## yoaF (Uncharacterized protein YoaF), Escherichia coli

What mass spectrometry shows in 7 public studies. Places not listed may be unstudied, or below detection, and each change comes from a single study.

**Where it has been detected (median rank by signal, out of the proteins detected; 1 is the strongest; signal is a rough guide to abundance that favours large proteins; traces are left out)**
- cultured cells	#1300 of 2500 (6 studies, 800 to 1900)

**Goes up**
- Escherichia coli K-12 MG1655 cells grown in Gutnick minimal medium and nitrogen-starved for 24 h; sdsR deletion vs wild type: 1.4-fold (n=3)
- Escherichia coli K-12 MG1655 cells grown in Gutnick minimal medium and nitrogen-starved for 24 h; hfq deletion vs wild type: 1.7-fold (n=3)
- Escherichia coli K-12 MG1655 cells in late stationary phase LB culture; tsp deletion vs wild type: 1.8-fold (n=3)